Cer 41:0;O3;O

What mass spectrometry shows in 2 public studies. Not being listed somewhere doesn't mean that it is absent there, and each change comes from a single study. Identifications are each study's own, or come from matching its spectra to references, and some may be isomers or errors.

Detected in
• RCC4 cells (Homo sapiens) [1 study]
• bone marrow-derived macrophages (Mus musculus) [1 study]

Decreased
• LPS plus IFNγ vs untreated, in bone marrow-derived macrophages from mice: 4.8x (n=4)